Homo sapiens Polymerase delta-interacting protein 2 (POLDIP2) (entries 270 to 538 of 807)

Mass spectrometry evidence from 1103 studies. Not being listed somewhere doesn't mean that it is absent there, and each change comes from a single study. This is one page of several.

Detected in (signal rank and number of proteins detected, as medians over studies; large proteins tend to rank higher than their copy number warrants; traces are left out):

KM12 cells; #1800 of 5500 (2 studies, 1400 to 2300)
acute myeloid leukemia cells; #1600 of 4300 (1 study)
kidney cortex; #1700 of 4600 (2 studies, 1400 to 1900)
HFF-1 cells (Homo sapiens with Human betaherpesvirus 5); #1800 of 5100 (1 study)
MM6 cells; #1900 of 5900 (1 study)
MM.1S cells; #1900 of 5600 (8 studies, middle half 1300 to 2100)
iPSC-derived astrocytes; #2100 of 6800 (4 studies, 1700 to 2900)
T-ALL cells; #1700 of 4800 (2 studies, 1500 to 2000)
skull bone marrow; #1600 of 4300 (1 study)
MCF7-TR cells; #1400 of 3100 (1 study)
breast cell lines; #1200 of 2300 (1 study)
LGG275 astrocytoma cells; #1800 of 5300 (1 study)
Panc-1 cells; #2000 of 6600 (5 studies, 1300 to 2200)
C-28/I2 cells; #1600 of 3800 (1 study)
RKO cells; #1900 of 5600 (8 studies, middle half 1600 to 2300)
OMM2.3 cells; #1400 of 3300 (1 study)
adipocytes; #1500 of 3700 (2 studies, 960 to 2100)
SKOV3-IP1 cells; #2000 of 6300 (1 study)
BE(2)-C cells; #2200 of 7400 (1 study)
ACHN cells; #1500 of 3400 (1 study)
medulloblastoma; #2200 of 7700 (2 studies, 2100 to 2300)
MelJuSo cells; #1800 of 5000 (2 studies, 1400 to 2200)
NCI-H2030 cells; #1900 of 5600 (2 studies, 1600 to 2200)
differentiated neural progenitor cells; #2000 of 5900 (1 study)
A673 cells; #2000 of 5900 (2 studies, 1900 to 2100)
SK-HEP-1 cells; #1500 of 3600 (1 study)
UT-7 cells; #2000 of 5900 (1 study)
metastatic pancreatic ductal adenocarcinoma tumor; #2100 of 7000 (1 study)
A-498 cells; #1900 of 5300 (2 studies, 1600 to 2200)
451Lu cells; #1600 of 4000 (1 study)
Huh-7 Lunet cells; #1300 of 2700 (1 study)
hTERT-BJ-5ta fibroblasts; #1200 of 2300 (1 study)
Kasumi-1 cells; #1700 of 4500 (3 studies, 1600 to 2100)
type 2 skeletal muscle fibers; #1100 of 1900 (1 study)
SK-N-BE(2) cells (Homo sapiens with Human alphaherpesvirus 3); #1900 of 5600 (1 study)
SaOS-2 cells; #1900 of 5400 (2 studies, 940 to 2900)
MOLT-4 cells; #1900 of 5600 (2 studies, 1900 to 2000)
rectal cancer; #1600 of 4000 (1 study)
astrocytes (Homo sapiens with Severe acute respiratory syndrome coronavirus 2); #1900 of 5600 (1 study)
U2OS cells; #1900 of 5200 (18 studies, middle half 1400 to 2300)
RT-112 cells; #1300 of 2600 (1 study)
Ishikawa cells; #1900 of 5400 (2 studies, 1800 to 2100)
U937 cells; #1900 of 5400 (6 studies, 1700 to 2400)
RS4;11 cells; #2000 of 5800 (1 study)
amniotic fluid cells; #1400 of 2700 (1 study)
MNT-1 cells; #2000 of 5800 (2 studies, 1700 to 2300)
peripheral blood AML blasts; #2000 of 5500 (1 study)
CuFi-5 cells; #1600 of 3700 (1 study)
Flp-In 293 cells; #2300 of 7700 (1 study)
liver metastasis; #2200 of 7000 (1 study)
ML-2 cells; #2000 of 5800 (1 study)
SNU-C5 cells; #2400 of 8000 (1 study)
brain microvascular endothelial cells; #1800 of 4900 (5 studies, 1700 to 3900)
diffuse intrinsic pontine glioma cells; #1300 of 2600 (1 study)
MCF-7 cells; #1800 of 4800 (28 studies, middle half 1500 to 2100)
soleus muscle; #1800 of 4700 (2 studies, 1800 to 1900)
HBEC3-KT cells; #1800 of 4600 (1 study)
SK-MEL-2 cells; #2200 of 6600 (1 study)
RPE1 cells; #1800 of 4600 (3 studies, 1600 to 2200)
embryonic stem cells; #2200 of 7100 (6 studies, 1200 to 2800)
SUIT-2.028 cells; #1100 of 1700 (1 study)
microglia; #2300 of 7200 (1 study)
choroid plexus organoids; #2100 of 6300 (1 study)
LM2 cells; #2300 of 7400 (1 study)
UPMD2 cells; #1500 of 3200 (1 study)
KG-1a cells; #2100 of 6000 (1 study)
LUHMES cells; #1900 of 4700 (2 studies, 1400 to 2300)
left ventricle myocardium; #1400 of 2700 (2 studies, 1100 to 1800)
left ventricle; #1900 of 5000 (5 studies, 1700 to 2800)
synovial membrane; #2300 of 7000 (1 study)
A549 cells (Homo sapiens with Simian adenovirus Y25 with Severe acute respiratory syndrome coronavirus 2); #2200 of 6400 (1 study)
peripheral blood leukemia cells; #2000 of 5600 (3 studies, 2000 to 2400)
OCI-AML5 cells; #2100 of 5900 (1 study)
lentoid bodies; #2500 of 8700 (1 study)
kidney tubular epithelial cells; #2600 of 9200 (1 study)
iPS cells; #1700 of 3800 (4 studies, 1600 to 2200)
SUP-T1 cells; #1500 of 3100 (1 study)
HCC1937 cells; #1700 of 4100 (1 study)
KARPAS-45 cells; #1600 of 3400 (1 study)
osteosarcoma cells; #2300 of 7100 (1 study)
hematopoietic stem cells; #1600 of 3500 (1 study)
BT-549 cells; #2100 of 5900 (4 studies, 1700 to 3000)
enteroids; #2200 of 6300 (1 study)
HEL92.1.7 cells; #2100 of 5800 (1 study)
SK-OV-3 cells; #1900 of 4800 (3 studies, 1800 to 1900)
ChiPS4 cells; #1700 of 3900 (1 study)
NCI-H838 cells; #1600 of 3100 (1 study)
imBMEP-A cells; #1600 of 3500 (1 study)
Mono-Mac-6 cells; #2100 of 6000 (1 study)
PEER cells; #1600 of 3400 (1 study)
pelvis bone marrow; #2100 of 5500 (1 study)
cancer cell lines; #2300 of 6900 (2 studies, 1500 to 3200)
HepaRG cells; #1300 of 2200 (2 studies, 1200 to 1500)
MEG-01 cells; #2400 of 7300 (2 studies, 1900 to 2800)
WaGa cells (Homo sapiens with Merkel cell polyomavirus); #1800 of 4200 (1 study)
MDA-MB-231-LM2 cells; #2100 of 5600 (1 study)
SiHa cells (Homo sapiens with Human papillomavirus type 16); #1700 of 3900 (1 study)
CCRF-CEM cells; #1700 of 3600 (1 study)
colon organoids; #2100 of 5400 (2 studies, 2000 to 2100)
CaOV3 cells; #2000 of 5000 (1 study)
LN-229 cells; #1500 of 2900 (1 study)
H1944 cells; #1400 of 2700 (1 study)
CD8+ CAR-T cells; #2200 of 6400 (1 study)
KURAMOCHI cells; #2000 of 5100 (1 study)
cancer-associated fibroblasts; #2300 of 6700 (2 studies, 2200 to 2400)
colorectal tumor; #2000 of 5100 (4 studies, 720 to 3100)
MDA-MB-468 cells; #2200 of 6200 (4 studies, 2100 to 2600)
induced neurons; #2300 of 6700 (4 studies, 1700 to 3900)
A1847 cells; #1900 of 4400 (1 study)
SCaBER cells; #2100 of 5400 (1 study)
BT40 cells; #1900 of 4600 (1 study)
KGN cells; #1800 of 4100 (3 studies, 1700 to 2000)
H1975 cells; #1600 of 3000 (1 study)
BxPC-3 cells; #1600 of 3400 (2 studies)
786-O cells; #1300 of 2200 (1 study)
prefrontal cortex; #2600 of 8500 (1 study)
OE19 cells; #1600 of 3200 (1 study)
mammary epithelial and breast cancer cell lines; #1900 of 4300 (1 study)
iPSC-derived retinal pigment epithelium; #2500 of 7600 (1 study)
Calu-3 cells (Homo sapiens with Severe acute respiratory syndrome coronavirus 2); #2500 of 7400 (4 studies, 1900 to 2600)
patient-derived tumoroids; #2300 of 6600 (1 study)
organotypic epidermis; #2300 of 6700 (1 study)
PL-21 cells; #2200 of 5700 (1 study)
OCI-AML2 cells; #2100 of 5200 (2 studies, 1900 to 2200)
CD34+ bone marrow cells; #1800 of 4100 (1 study)
skin fibroblasts; #1900 of 4500 (6 studies, 970 to 2500)
colon goblet cells; #2400 of 6800 (1 study)
A549-hACE2 cells; #2400 of 6700 (1 study)
JSQ-3 cells; #1600 of 3300 (1 study)
IMR-32 cells; #1600 of 3200 (1 study)
iPSC-derived podocytes; #1700 of 3400 (1 study)
colon cancer cells; #2300 of 6100 (1 study)
SW48 cells; #1700 of 3400 (1 study)
NBL-S cells; #1800 of 3900 (1 study)
aortic smooth muscle cells; #2100 of 5300 (1 study)
MDA-MB-231 cells; #2000 of 4900 (30 studies, middle half 1700 to 2400)
HGEK-16 gingival keratinocytes (Homo sapiens with Aggregatibacter aphrophilus with Aggregatibacter actinomycetemcomitans); #1700 of 3300 (1 study)
HUVEC; #2300 of 6500 (5 studies, 1200 to 3300)
bone marrow mesenchymal stem cells; #2200 of 5500 (2 studies, 2100 to 2300)
cerebral organoids; #2300 of 6100 (7 studies, 1400 to 4000)
iPSC-derived astrocytes (Homo sapiens with JC polyomavirus); #2500 of 7600 (1 study)
PC-3 and PC-3M cells; #1500 of 2600 (1 study)
P12-ICHIKAWA cells; #1700 of 3300 (1 study)
neural progenitor cells; #2500 of 7300 (3 studies, 2400 to 2800)
H4 neuroglioma cells; #1700 of 3500 (1 study)
Capan-2 cells; #2100 of 4900 (1 study)
type 1 skeletal muscle fibers; #1300 of 1900 (1 study)
mesenchymal stem cells; #2300 of 6300 (3 studies, 1800 to 3200)
A549-hACE2 cells (Homo sapiens with Severe acute respiratory syndrome coronavirus 2); #2400 of 6700 (1 study)
HFF-1 cells; #2200 of 5400 (3 studies, 1700 to 2900)
HGEK-16 gingival keratinocytes; #1600 of 3100 (1 study)
HGEK-16 gingival keratinocytes (Homo sapiens with Aggregatibacter aphrophilus); #1700 of 3300 (1 study)
ECRF24 cells; #1700 of 3300 (1 study)
Caki-1 cells; #1600 of 2800 (2 studies, 1300 to 1800)
LX-2 cells; #2500 of 7300 (2 studies, 2200 to 2900)
pancreatic neuroendocrine neoplasm; #2500 of 7000 (1 study)
AsPC-1 cells; #2200 of 5300 (2 studies, 1900 to 2500)
T cells; #1800 of 3900 (6 studies, 1200 to 3600)
SCC13 cells; #2000 of 4400 (1 study)
intestine; #1500 of 2600 (1 study)
pancreatic duct-like organoids; #2100 of 5200 (2 studies, 2000 to 2300)
astrocytes; #1900 of 4000 (3 studies, 1500 to 2500)
fibroblasts (Homo sapiens with Human betaherpesvirus 5); #2500 of 6900 (1 study)
MDA-MB-415 cells; #1900 of 4000 (1 study)
HPB-ALL cells; #1700 of 3200 (1 study)
activated CD4+ T cells; #1800 of 3400 (1 study)
THP-1 cells; #2100 of 4800 (17 studies, middle half 1700 to 2400)
umbilical vein endothelial cells; #2300 of 5900 (3 studies, 2000 to 3000)
HPAF-II cells; #2100 of 4900 (1 study)
C3A cells; #1800 of 3400 (1 study)
bronchial epithelial cells; #2000 of 4600 (2 studies, 1700 to 2400)
skeletal muscle; #2000 of 4400 (4 studies, 1500 to 3000)
bronchial epithelial cells (Homo sapiens with Severe acute respiratory syndrome coronavirus 2); #2200 of 5400 (1 study)
heart; #2000 of 4300 (2 studies)
SK-MEL-239 cells; #2100 of 4700 (1 study)
brain; #2200 of 5100 (3 studies, 2200 to 2800)
alveolar type 2 epithelial cells; #1600 of 2600 (1 study)
HLE-B3 cells; #2100 of 4600 (1 study)
exocrine pancreas parenchyma; #2300 of 5900 (1 study)
SNU-387 cells; #2400 of 6300 (2 studies, 2400 to 2500)
LNCaP AI cells; #2500 of 6700 (1 study)
trophoblast stem cells; #2200 of 5200 (2 studies)
GAMG cells; #2600 of 7000 (2 studies, 1900 to 3200)
HGEK-16 gingival keratinocytes (Homo sapiens with Aggregatibacter actinomycetemcomitans); #1800 of 3300 (1 study)
RC-K8 cells; #2700 of 7800 (1 study)
H226 cells; #1700 of 3100 (1 study)
MRC-5 cells (Homo sapiens with Simian adenovirus Y25 with Severe acute respiratory syndrome coronavirus 2); #2400 of 5900 (1 study)
HCT-15 cells; #2400 of 5900 (2 studies, 1700 to 3100)
Caki-2 cells; #1800 of 3300 (1 study)
MOLT-16 cells; #1800 of 3400 (1 study)
low-grade serous ovarian cancer cells; #1800 of 3400 (1 study)
aortic endothelial cells; #2400 of 6100 (2 studies, 1900 to 2900)
COR-L24 cells; #2900 of 8500 (1 study)
UPMM2 cells; #1700 of 3000 (1 study)
2102Ep cells; #1800 of 3200 (1 study)
SK-N-SH cells (Homo sapiens with Severe acute respiratory syndrome coronavirus 2); #2100 of 4600 (1 study)
iPSC-derived neuronal cells; #2700 of 7600 (1 study)
ALL-SIL cells; #1800 of 3300 (1 study)
olfactory neuroepithelial cells; #1700 of 2900 (1 study)
SW480 and SW620 cells; #1900 of 3700 (1 study)
LM3 cells; #2300 of 5300 (1 study)
TIG-3 cells; #2600 of 6700 (1 study)
brain endothelial cells; #2900 of 8500 (1 study)
NLF cells; #1900 of 3600 (1 study)
DKFZ-BT66 cells; #2400 of 5700 (1 study)
stem cell-derived islets; #2200 of 4700 (1 study)
skeletal muscle fibers; #1500 of 2200 (1 study)
kidney organoids; #2000 of 4200 (1 study)
MRC-5 cells; #2400 of 5900 (1 study)
AML blasts; #2200 of 5000 (1 study)
CD4+ CAR-T cells; #2300 of 5100 (1 study)
myocardium; #1700 of 2800 (1 study)
bronchial epithelial cells (Homo sapiens with Severe acute respiratory syndrome-related coronavirus); #2300 of 5400 (1 study)
SU-DIPGXIII cells; #1600 of 2600 (1 study)
DLD-1 cells; #2100 of 4200 (8 studies, middle half 1700 to 2100)
N/TERT keratinocytes; #2200 of 4700 (1 study)
kidney endothelial cells; #2900 of 8500 (1 study)
MUTZ-3 cells; #2100 of 4200 (1 study)
UPMM3 cells; #1800 of 3200 (1 study)
adipose-derived stem cells; #1800 of 3100 (1 study)
HFE145 cells; #1600 of 2400 (1 study)
HK-2 cells (Homo sapiens with Severe acute respiratory syndrome coronavirus 2); #2100 of 4300 (1 study)
pheochromocytoma cells; #1900 of 3600 (1 study)
osteoblasts; #2700 of 7100 (1 study)
pancreas; #2500 of 6200 (3 studies, 2500 to 2800)
esophagus; #2500 of 5900 (2 studies, 2300 to 2600)
OPM-2 cells; #2900 of 8100 (1 study)
transplanted colon organoids; #2200 of 4700 (1 study)
iPSC-derived neural cells; #3000 of 8300 (1 study)
Expi293F cells; #1900 of 3400 (1 study)
intestinal epithelial cell monolayers; #2400 of 5500 (1 study)
peripheral blood leukocytes; #2100 of 4100 (1 study)
MKN cells; #1500 of 2200 (1 study)
high-grade glioma; #2200 of 4600 (1 study)
HEL cells; #2400 of 5500 (1 study)
lung endothelial cells; #3000 of 8500 (1 study)
keratinocytes; #2100 of 4100 (6 studies, 1500 to 2300)
LOUCY cells; #2000 of 3600 (1 study)
stem cell-derived cerebral organoids; #2500 of 5600 (1 study)
Merkel cell carcinoma xenograft tumor (Homo sapiens with Mus musculus); #3400 of 11000 (1 study)
dermal fibroblasts; #2500 of 5700 (8 studies, middle half 2000 to 2700)
lung microvascular endothelial cells; #2300 of 4600 (1 study)
SK-N-BE(2)-C cells; #2300 of 4700 (1 study)
DAOY cells; #2600 of 5900 (2 studies, 1800 to 3400)
HFFF-TERT fibroblasts (Homo sapiens with Vaccinia virus); #2800 of 6900 (2 studies, 2200 to 3400)
VL-17A cells; #2600 of 6100 (1 study)
OCI-AML3 cells; #2200 of 4300 (3 studies, 2000 to 2500)
cultured breast cell line; #2800 of 6900 (1 study)
limbal epithelial stem cells; #2200 of 4100 (1 study)
brainstem organoids; #1900 of 3000 (1 study)
iPSC-derived macrophages; #2300 of 4500 (4 studies, 2000 to 3400)
HFFF-TERT fibroblasts; #2800 of 6900 (2 studies, 2200 to 3400)
cortical organoids; #2400 of 4900 (4 studies, 2100 to 3200)
92-1 cells; #1800 of 2900 (1 study)
dentate gyrus; #2400 of 4900 (1 study)
left atrium; #2500 of 5300 (1 study)
pluripotent stem cell-derived neurons; #2200 of 4100 (1 study)
stratum corneum; #2000 of 3500 (1 study)
bone marrow plasma cells; #2400 of 4900 (2 studies, 1300 to 3600)
skeletal muscle myotubes; #2000 of 3300 (1 study)
pericytes; #2800 of 6500 (1 study)
pelvis; #2500 of 5400 (1 study)
HMEC-1 cells; #2000 of 3300 (1 study)
endothelial colony forming cells; #3100 of 8300 (1 study)
blood outgrowth endothelial cells; #3200 of 8300 (1 study)
cardiac endothelial cells; #3200 of 8400 (1 study)
ovarian tumor; #3000 of 7300 (3 studies, 2500 to 3500)
intestinal organoid monolayers (Homo sapiens with microbial community); #2800 of 6300 (1 study)
monocyte-derived macrophages; #2600 of 5800 (5 studies, 1700 to 2800)